Title: ACSL5, Acyl-CoA synthetase long chain family member 5 in Oryctolagus cuniculus [G1U743]

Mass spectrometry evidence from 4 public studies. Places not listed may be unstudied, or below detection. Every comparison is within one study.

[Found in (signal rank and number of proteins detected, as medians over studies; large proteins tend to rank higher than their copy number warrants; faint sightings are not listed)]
- liver (Oryctolagus cuniculus with Rabbit haemorrhagic disease virus)	rank 250 of 1200 (1 study)
- liver	rank 220 of 800 (3 studies, 200 to 350)
- heart left ventricle	rank 1400 of 4300 (1 study)